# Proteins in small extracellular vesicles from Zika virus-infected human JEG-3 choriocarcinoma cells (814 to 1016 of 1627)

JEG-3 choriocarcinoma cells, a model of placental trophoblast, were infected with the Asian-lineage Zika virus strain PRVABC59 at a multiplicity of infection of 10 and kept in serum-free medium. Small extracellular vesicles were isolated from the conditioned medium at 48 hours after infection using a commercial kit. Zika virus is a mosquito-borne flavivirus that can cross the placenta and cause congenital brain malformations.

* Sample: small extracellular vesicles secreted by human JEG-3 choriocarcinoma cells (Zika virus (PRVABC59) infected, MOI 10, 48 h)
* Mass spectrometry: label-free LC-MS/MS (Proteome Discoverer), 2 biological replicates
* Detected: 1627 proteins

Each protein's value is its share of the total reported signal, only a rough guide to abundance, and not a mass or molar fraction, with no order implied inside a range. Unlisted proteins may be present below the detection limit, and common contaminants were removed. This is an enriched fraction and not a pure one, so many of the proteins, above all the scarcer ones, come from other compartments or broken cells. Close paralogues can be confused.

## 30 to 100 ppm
{"symbol": "ACBD3", "description": "Golgi resident protein GCP60", "known_location": "Golgi and mitochondrion"}
{"symbol": "ADAM15", "description": "Disintegrin and metalloproteinase domain-containing protein 15", "known_location": "endomembrane system and cell junction"}
{"symbol": "ADAM17", "description": "Disintegrin and metalloproteinase domain-containing protein 17", "known_location": "cell membrane"}
{"symbol": "AIF1L", "description": "Allograft inflammatory factor 1-like", "known_location": "cytoplasm and cytoskeleton"}
{"symbol": "AIFM1", "description": "Apoptosis-inducing factor 1, mitochondrial", "known_location": "mitochondrion and cytoplasm"}
{"symbol": "AIMP1", "description": "Aminoacyl tRNA synthase complex-interacting multifunctional protein 1", "known_location": "nucleus and cytoplasm"}
{"symbol": "AKR7A2", "description": "Aflatoxin B1 aldehyde reductase member 2", "known_location": "mitochondrion and Golgi"}
{"symbol": "AMIGO2", "description": "Amphoterin-induced protein 2", "known_location": "cell membrane and nucleus"}
{"symbol": "ANP32E", "description": "Acidic leucine-rich nuclear phosphoprotein 32 family member E", "known_location": "cytoplasm and nucleus"}
{"symbol": "AP2M1", "description": "AP-2 complex subunit mu", "known_location": "cell membrane and membrane"}
{"symbol": "ARF4", "description": "ADP-ribosylation factor 4", "known_location": ""}
{"symbol": "ARPC5L", "description": "Actin-related protein 2/3 complex subunit 5-like protein", "known_location": "cytoplasm and cytoskeleton"}
{"symbol": "ATXN2L", "description": "Ataxin-2-like protein", "known_location": "membrane and cytoplasm"}
{"symbol": "B4GALT4", "description": "Beta-1,4-galactosyltransferase 4", "known_location": "Golgi and secreted"}
{"symbol": "B4GAT1", "description": "Beta-1,4-glucuronyltransferase 1", "known_location": "Golgi"}
{"symbol": "BSG", "description": "Basigin", "known_location": "melanosome and cell membrane"}
{"symbol": "BTF3L4", "description": "Transcription factor BTF3 homolog 4", "known_location": ""}
{"symbol": "C11orf54", "description": "Ester hydrolase C11orf54", "known_location": "nucleus and cytoplasm"}
{"symbol": "CAPN2", "description": "Calpain-2 catalytic subunit", "known_location": "cytoplasm and cell membrane"}
{"symbol": "CAPRIN1", "description": "Caprin-1", "known_location": "cytoplasm and cytoplasmic ribonucleoprotein granule"}
{"symbol": "CAPZA2", "description": "F-actin-capping protein subunit alpha-2", "known_location": ""}
{"symbol": "CD63", "description": "Tetraspanin", "known_location": ""}
{"symbol": "CD9", "description": "CD9 antigen", "known_location": ""}
{"symbol": "CFD", "description": "Complement factor D", "known_location": "secreted"}
{"symbol": "CFL2", "description": "Cofilin-2", "known_location": "nucleus and cytoplasm"}
{"symbol": "CHST14", "description": "Carbohydrate sulfotransferase", "known_location": ""}
{"symbol": "CIAPIN1", "description": "Anamorsin", "known_location": ""}
{"symbol": "CKAP5", "description": "Cytoskeleton-associated protein 5", "known_location": "cytoplasm and cytoskeleton"}
{"symbol": "CLEC3B", "description": "Tetranectin", "known_location": ""}
{"symbol": "CMPK1", "description": "UMP-CMP kinase", "known_location": "nucleus and cytoplasm"}
{"symbol": "COL21A1", "description": "Collagen alpha-1(XXI) chain", "known_location": ""}
{"symbol": "COPS3", "description": "COP9 signalosome complex subunit 3", "known_location": "cytoplasm and nucleus"}
{"symbol": "COPS5", "description": "COP9 signalosome complex subunit 5", "known_location": "cytoplasm and cytosol"}
{"symbol": "COPS6", "description": "COP9 signalosome complex subunit 6", "known_location": ""}
{"symbol": "COPZ1", "description": "Coatomer subunit zeta-1", "known_location": "cytoplasm and Golgi"}
{"symbol": "CPZ", "description": "Carboxypeptidase Z", "known_location": "secreted and extracellular space"}
{"symbol": "CRIM1", "description": "Cysteine-rich motor neuron 1 protein", "known_location": "secreted and cell membrane"}
{"symbol": "CRK", "description": "Adapter molecule crk", "known_location": "cytoplasm and cell membrane"}
{"symbol": "CSRP1", "description": "Cysteine and glycine-rich protein 1", "known_location": "nucleus"}
{"symbol": "CUL1", "description": "Cullin-1", "known_location": ""}
{"symbol": "CUL3", "description": "Cullin-3", "known_location": "nucleus and Golgi"}
{"symbol": "CUTA", "description": "Protein CutA", "known_location": ""}
{"symbol": "CYCS", "description": "Cytochrome c", "known_location": ""}
{"symbol": "DAZAP1", "description": "DAZ-associated protein 1", "known_location": "cytoplasm and nucleus"}
{"symbol": "DBNL", "description": "Drebrin-like protein", "known_location": "cytoplasm and cytoskeleton"}
{"symbol": "DDT", "description": "D-dopachrome decarboxylase", "known_location": ""}
{"symbol": "DDX5", "description": "DEAD box protein 5", "known_location": ""}
{"symbol": "DNAJA1", "description": "DnaJ homolog subfamily A member 1", "known_location": "membrane and cytoplasm"}
{"symbol": "DNAJA2", "description": "DnaJ homolog subfamily A member 2", "known_location": "membrane"}
{"symbol": "DNAJB1", "description": "DnaJ homolog subfamily B member 1", "known_location": ""}
{"symbol": "DNAJC3", "description": "DnaJ homolog subfamily C member 3", "known_location": "endoplasmic reticulum"}
{"symbol": "DNM2", "description": "Dynamin-2", "known_location": "cytoplasm and cytoskeleton"}
{"symbol": "DUSP3", "description": "Dual specificity protein phosphatase 3", "known_location": "nucleus and cytoplasm"}
{"symbol": "DYNLL2", "description": "Dynein light chain 2, cytoplasmic", "known_location": "cytoplasm and cytoskeleton"}
{"symbol": "EEA1", "description": "Early endosome antigen 1", "known_location": "cytoplasm and early endosome membrane"}
{"symbol": "EIF2B2", "description": "Translation initiation factor eIF2B subunit beta", "known_location": "cytoplasm and cytosol"}
{"symbol": "EIF3I", "description": "Eukaryotic translation initiation factor 3 subunit I", "known_location": ""}
{"symbol": "EIF4E", "description": "Eukaryotic translation initiation factor 4E", "known_location": ""}
{"symbol": "EIF4G2", "description": "Eukaryotic translation initiation factor 4 gamma 2", "known_location": ""}
{"symbol": "EML2", "description": "Echinoderm microtubule-associated protein-like 2", "known_location": ""}
{"symbol": "EML4", "description": "Echinoderm microtubule-associated protein-like 4", "known_location": "cytoplasm and cytoskeleton"}
{"symbol": "ENDOU", "description": "Uridylate-specific endoribonuclease", "known_location": "secreted"}
{"symbol": "EPB41L3", "description": "Band 4.1-like protein 3", "known_location": ""}
{"symbol": "EPS15L1", "description": "Epidermal growth factor receptor substrate 15-like 1", "known_location": ""}
{"symbol": "EPS8L2", "description": "Epidermal growth factor receptor kinase substrate 8-like protein 2", "known_location": ""}
{"symbol": "ERH", "description": "Enhancer of rudimentary homolog", "known_location": "nucleus"}
{"symbol": "ERO1A", "description": "ERO1-like protein alpha", "known_location": "endoplasmic reticulum and Golgi"}
{"symbol": "F8W031", "description": "DUF3456 domain-containing protein", "known_location": ""}
{"symbol": "FGFR4", "description": "Fibroblast growth factor receptor", "known_location": ""}
{"symbol": "FOLR1", "description": "Folate receptor alpha", "known_location": "cell membrane and apical cell membrane"}
{"symbol": "FTH1", "description": "Ferritin", "known_location": ""}
{"symbol": "FTL", "description": "Ferritin light chain", "known_location": "cytoplasmic vesicle and autophagosome"}
{"symbol": "FUS", "description": "RNA-binding protein FUS", "known_location": "nucleus"}
{"symbol": "GALNT6", "description": "Polypeptide N-acetylgalactosaminyltransferase 6", "known_location": "Golgi"}
{"symbol": "GBE1", "description": "1,4-alpha-glucan-branching enzyme", "known_location": ""}
{"symbol": "GCN1", "description": "Stalled ribosome sensor GCN1", "known_location": "cytoplasm"}
{"symbol": "GMPPB", "description": "Mannose-1-phosphate guanylyltransferase catalytic subunit beta", "known_location": "cytoplasm"}
{"symbol": "GNB1", "description": "Guanine nucleotide-binding protein G(I)/G(S)/G(T) subunit beta-1", "known_location": ""}
{"symbol": "GOLPH3", "description": "Golgi phosphoprotein 3", "known_location": "Golgi and mitochondrion"}
{"symbol": "GORASP2", "description": "Golgi reassembly-stacking protein 2", "known_location": "Golgi and endoplasmic reticulum"}
{"symbol": "GOT2", "description": "Aspartate aminotransferase, mitochondrial", "known_location": "mitochondrion and cell membrane"}
{"symbol": "GPS1", "description": "COP9 signalosome complex subunit 1", "known_location": "cytoplasm and nucleus"}
{"symbol": "GXYLT1", "description": "Glucoside xylosyltransferase 1", "known_location": "membrane"}
{"symbol": "H1-5", "description": "Histone H1.5", "known_location": "nucleus and chromosome"}
{"symbol": "H3-7", "description": "Histone H3-7", "known_location": "nucleus and chromosome"}
{"symbol": "H3BN98", "description": "40S ribosomal protein S15a", "known_location": ""}
{"symbol": "H3BNC9", "description": "40S ribosomal protein S17", "known_location": ""}
{"symbol": "HDAC2", "description": "Histone deacetylase 2", "known_location": "nucleus and cytoplasm"}
{"symbol": "HDLBP", "description": "Vigilin", "known_location": "cytoplasm and nucleus"}
{"symbol": "HMBS", "description": "Hydroxymethylbilane synthase", "known_location": ""}
{"symbol": "HSPBP1", "description": "Hsp70-binding protein 1", "known_location": ""}
{"symbol": "IFI30", "description": "Gamma-interferon-inducible lysosomal thiol reductase", "known_location": "secreted and lysosome"}
{"symbol": "IL6ST", "description": "Interleukin-6 receptor subunit beta", "known_location": "cell membrane and secreted"}
{"symbol": "IMPA2", "description": "Inositol monophosphatase 2", "known_location": "cytoplasm"}
{"symbol": "INF2", "description": "Inverted formin-2", "known_location": ""}
{"symbol": "ITGA6", "description": "Integrin alpha-6", "known_location": ""}
{"symbol": "JPT2", "description": "Jupiter microtubule associated homolog 2", "known_location": "cytoplasm and nucleus"}
{"symbol": "KDM1A", "description": "Lysine-specific histone demethylase 1A", "known_location": "nucleus and chromosome"}
{"symbol": "KTN1", "description": "Kinectin", "known_location": "endoplasmic reticulum"}
{"symbol": "LARGE2", "description": "LARGE xylosyl- and glucuronyltransferase 2", "known_location": ""}
{"symbol": "LGALS1", "description": "Galectin-1", "known_location": "secreted and extracellular space"}
{"symbol": "LOC127814297", "description": "RNA-binding protein 27", "known_location": ""}
{"symbol": "LRG1", "description": "Leucine-rich alpha-2-glycoprotein", "known_location": "secreted"}
{"symbol": "LUM", "description": "Lumican", "known_location": "secreted and extracellular space"}
{"symbol": "LYPLA2", "description": "Acyl-protein thioesterase 2", "known_location": "cytoplasm"}
{"symbol": "MAN1A2", "description": "Mannosyl-oligosaccharide 1,2-alpha-mannosidase IB", "known_location": "Golgi"}
{"symbol": "MAN1B1", "description": "alpha-1,2-Mannosidase", "known_location": ""}
{"symbol": "MAN2B1", "description": "Lysosomal alpha-mannosidase", "known_location": "lysosome"}
{"symbol": "MAP1LC3B", "description": "Microtubule-associated protein 1 light chain 3 beta", "known_location": "cytoplasmic vesicle and autophagosome membrane"}
{"symbol": "MAP2K1", "description": "Dual specificity mitogen-activated protein kinase kinase 1", "known_location": "cytoplasm and cytoskeleton"}
{"symbol": "MCFD2", "description": "Multiple coagulation factor deficiency protein 2", "known_location": "endoplasmic reticulum and Golgi"}
{"symbol": "MCM2", "description": "DNA replication licensing factor MCM2", "known_location": "nucleus and chromosome"}
{"symbol": "MGAT4A", "description": "Alpha-1,3-mannosyl-glycoprotein 4-beta-N-acetylglucosaminyltransferase A", "known_location": "Golgi and secreted"}
{"symbol": "MORF4L2", "description": "Mortality factor 4-like protein 2", "known_location": "nucleus"}
{"symbol": "NAA15", "description": "N-alpha-acetyltransferase 15, NatA auxiliary subunit", "known_location": "cytoplasm and nucleus"}
{"symbol": "NAA25", "description": "N-alpha-acetyltransferase 25, NatB auxiliary subunit", "known_location": "cytoplasm"}
{"symbol": "NAA50", "description": "N-alpha-acetyltransferase 50", "known_location": ""}
{"symbol": "NHLRC3", "description": "NHL repeat-containing protein 3", "known_location": "secreted"}
{"symbol": "NLN", "description": "Neurolysin, mitochondrial", "known_location": "mitochondrion and cytoplasm"}
{"symbol": "NMT1", "description": "Glycylpeptide N-tetradecanoyltransferase", "known_location": ""}
{"symbol": "NOMO2", "description": "BOS complex subunit NOMO2", "known_location": "endoplasmic reticulum"}
{"symbol": "NUMA1", "description": "Nuclear mitotic apparatus protein 1", "known_location": "nucleus and nucleoplasm"}
{"symbol": "NUP50", "description": "Nuclear pore complex protein Nup50", "known_location": "nucleus and nuclear pore complex"}
{"symbol": "PAK1", "description": "Serine/threonine-protein kinase PAK 1", "known_location": "cytoplasm and cell junction"}
{"symbol": "PAK2", "description": "Serine/threonine-protein kinase PAK 2", "known_location": "cytoplasm and nucleus"}
{"symbol": "PARP1", "description": "Poly [ADP-ribose] polymerase 1", "known_location": "chromosome and nucleus"}
{"symbol": "PARVA", "description": "Alpha-parvin", "known_location": "cell junction and focal adhesion"}
{"symbol": "PCDHA12", "description": "Protocadherin alpha-12", "known_location": "cell membrane"}
{"symbol": "PCNP", "description": "PEST proteolytic signal-containing nuclear protein", "known_location": "nucleus"}
{"symbol": "PDCD6", "description": "Programmed cell death protein 6", "known_location": "endoplasmic reticulum and cytoplasmic vesicle"}
{"symbol": "PDXK", "description": "Pyridoxal kinase", "known_location": ""}
{"symbol": "PFDN2", "description": "Prefoldin subunit 2", "known_location": "nucleus and cytoplasm"}
{"symbol": "PFDN5", "description": "Prefoldin subunit 5", "known_location": "nucleus and cytoplasm"}
{"symbol": "PLBD1", "description": "Phospholipase B-like 1", "known_location": "lysosome"}
{"symbol": "PLBD2", "description": "Putative phospholipase B-like 2", "known_location": "lysosome"}
{"symbol": "PLOD3", "description": "Multifunctional procollagen lysine hydroxylase and glycosyltransferase LH3", "known_location": "rough endoplasmic reticulum and endoplasmic reticulum"}
{"symbol": "PLS1", "description": "Plastin-1", "known_location": "cytoplasm and cell projection"}
{"symbol": "PLXNB2", "description": "Plexin-B2", "known_location": "cell membrane"}
{"symbol": "PPME1", "description": "Protein phosphatase methylesterase 1", "known_location": ""}
{"symbol": "PPP5C", "description": "Serine/threonine-protein phosphatase", "known_location": ""}
{"symbol": "PRCP", "description": "Lysosomal Pro-X carboxypeptidase", "known_location": "lysosome"}
{"symbol": "PRRC1", "description": "Protein PRRC1", "known_location": "Golgi and cytoplasm"}
{"symbol": "PSMC1", "description": "26S proteasome regulatory subunit 4", "known_location": "cytoplasm and nucleus"}
{"symbol": "PSMC6", "description": "26S proteasome regulatory subunit 10B", "known_location": ""}
{"symbol": "PSMD12", "description": "26S proteasome non-ATPase regulatory subunit 12", "known_location": ""}
{"symbol": "PSMD7", "description": "26S proteasome non-ATPase regulatory subunit 7", "known_location": ""}
{"symbol": "PSMG1", "description": "Proteasome assembly chaperone 1", "known_location": "cytoplasm and endoplasmic reticulum"}
{"symbol": "PSPC1", "description": "Paraspeckle component 1", "known_location": "nucleus and nucleolus"}
{"symbol": "PTN", "description": "Pleiotrophin", "known_location": "secreted"}
{"symbol": "PTPRU", "description": "Receptor-type tyrosine-protein phosphatase U", "known_location": "cell junction and cell membrane"}
{"symbol": "QSOX2", "description": "Sulfhydryl oxidase 2", "known_location": "membrane and secreted"}
{"symbol": "RAB7A", "description": "Ras-related protein Rab-7a", "known_location": "cytoplasmic vesicle and phagosome membrane"}
{"symbol": "RBM8A", "description": "RNA-binding protein 8A", "known_location": "nucleus and cytoplasm"}
{"symbol": "RCC1", "description": "Regulator of chromosome condensation", "known_location": "nucleus and chromosome"}
{"symbol": "RCN1", "description": "Reticulocalbin-1", "known_location": "endoplasmic reticulum"}
{"symbol": "RNPEP", "description": "Aminopeptidase B", "known_location": "secreted"}
{"symbol": "RPA3", "description": "Replication protein A 14 kDa subunit", "known_location": "nucleus"}
{"symbol": "RPL13", "description": "Large ribosomal subunit protein eL13", "known_location": "cytoplasm"}
{"symbol": "RPL17", "description": "60S ribosomal protein L17", "known_location": ""}
{"symbol": "RPL18", "description": "60S ribosomal protein L18", "known_location": ""}
{"symbol": "RPL19", "description": "Ribosomal protein L19", "known_location": ""}
{"symbol": "RPL3", "description": "Large ribosomal subunit protein uL3", "known_location": "nucleus and nucleolus"}
{"symbol": "RPL30", "description": "60S ribosomal protein L30", "known_location": ""}
{"symbol": "RPL7", "description": "60S ribosomal protein L7", "known_location": ""}
{"symbol": "RPS23", "description": "Small ribosomal subunit protein uS12", "known_location": "cytoplasm and cytosol"}
{"symbol": "RPS25", "description": "Small ribosomal subunit protein eS25", "known_location": "cytoplasm"}
{"symbol": "RUVBL2", "description": "RuvB-like 2", "known_location": "nucleus and nucleoplasm"}
{"symbol": "S100A13", "description": "Protein S100-A13", "known_location": "cytoplasm and secreted"}
{"symbol": "SEC13", "description": "Protein SEC13 homolog", "known_location": "cytoplasmic vesicle and copii-coated vesicle membrane"}
{"symbol": "SEMA6A", "description": "Sema domain, transmembrane domain (TM), and cytoplasmic domain, (Semaphorin) 6A, isoform CRA_d", "known_location": ""}
{"symbol": "SERPINB6", "description": "Serpin B6", "known_location": "cytoplasm"}
{"symbol": "SF3B2", "description": "Splicing factor 3B subunit 2", "known_location": ""}
{"symbol": "SLC2A1", "description": "Solute carrier family 2, facilitated glucose transporter member 1", "known_location": "cell membrane and melanosome"}
{"symbol": "SNRPB", "description": "Small nuclear ribonucleoprotein-associated proteins B and B'", "known_location": "cytoplasm and cytosol"}
{"symbol": "SNRPD3", "description": "Small nuclear ribonucleoprotein Sm D3", "known_location": "cytoplasm and cytosol"}
{"symbol": "SNRPE", "description": "Small nuclear ribonucleoprotein E", "known_location": "cytoplasm and cytosol"}
{"symbol": "SNX12", "description": "Sorting nexin-12", "known_location": ""}
{"symbol": "SRRM1", "description": "Serine/arginine repetitive matrix protein 1", "known_location": "nucleus"}
{"symbol": "SRRM2", "description": "Serine/arginine repetitive matrix protein 2", "known_location": "nucleus"}
{"symbol": "SRSF7", "description": "Serine/arginine-rich splicing factor 7", "known_location": "nucleus and cytoplasm"}
{"symbol": "TBL1XR1", "description": "F-box-like/WD repeat-containing protein TBL1XR1", "known_location": "nucleus"}
{"symbol": "TCERG1", "description": "Transcription elongation regulator 1", "known_location": ""}
{"symbol": "TES", "description": "Testin", "known_location": "cytoplasm and cell junction"}
{"symbol": "THBS1", "description": "Thrombospondin-1", "known_location": "secreted and cell surface"}
{"symbol": "THUMPD1", "description": "THUMP domain-containing protein 1", "known_location": ""}
{"symbol": "TJP2", "description": "Tight junction protein 2", "known_location": "cell junction and adherens junction"}
{"symbol": "TLE3", "description": "Transducin-like enhancer protein 3", "known_location": ""}
{"symbol": "TMEM132A", "description": "Transmembrane protein 132A", "known_location": "Golgi and endoplasmic reticulum"}
{"symbol": "TOP1", "description": "DNA topoisomerase 1", "known_location": "nucleus and nucleolus"}
{"symbol": "TPR", "description": "Nucleoprotein TPR", "known_location": "nucleus and nuclear pore complex"}
{"symbol": "TRAP1", "description": "Heat shock protein 75 kDa, mitochondrial", "known_location": ""}
{"symbol": "TUBB6", "description": "Tubulin beta-6 chain", "known_location": "cytoplasm and cytoskeleton"}
{"symbol": "TWF1", "description": "Twinfilin-1", "known_location": "cytoplasm and cytoskeleton"}
{"symbol": "UBE2M", "description": "NEDD8-conjugating enzyme Ubc12", "known_location": ""}
{"symbol": "UBE2T", "description": "Ubiquitin-conjugating enzyme E2 T", "known_location": "nucleus"}
{"symbol": "UBFD1", "description": "Ubiquitin domain-containing protein UBFD1", "known_location": ""}
{"symbol": "UBL4A", "description": "Ubiquitin-like protein 4A", "known_location": "cytoplasm and cytosol"}
{"symbol": "UBR4", "description": "E3 ubiquitin-protein ligase UBR4", "known_location": "cytoplasm and cytoskeleton"}
{"symbol": "UROD", "description": "Uroporphyrinogen decarboxylase", "known_location": "cytoplasm and cytosol"}
{"symbol": "USP39", "description": "Ubiquitin carboxyl-terminal hydrolase 39", "known_location": "nucleus"}
{"symbol": "VBP1", "description": "Prefoldin subunit 3", "known_location": "cytoplasm and nucleus"}
{"symbol": "VPS29", "description": "Vacuolar protein sorting-associated protein 29", "known_location": ""}
{"symbol": "WDR77", "description": "Methylosome protein WDR77", "known_location": "nucleus and cytoplasm"}